Title: ISPD – 2-C-methyl-D-erythritol 4-phosphate cytidylyltransferase, chloroplastic in Oryza sativa

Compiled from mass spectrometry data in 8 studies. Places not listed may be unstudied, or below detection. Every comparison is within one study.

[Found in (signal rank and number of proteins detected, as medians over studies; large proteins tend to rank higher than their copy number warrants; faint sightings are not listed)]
• leaf: no. 1100 of 5200 (6 studies, 270 to 4000)
• seedling: no. 1100 of 4200 (1 study)
• leaf (Oryza sativa with Magnaporthe oryzae): no. 1100 of 2300 (1 study)
• shoot (Oryza sativa with Rhizoctonia solani): no. 2600 of 4300 (1 study)
• shoot: no. 2700 of 4300 (1 study)

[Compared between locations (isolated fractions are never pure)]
• seed vs leaf, in Oryza sativa: 3.3-fold lower (n=3)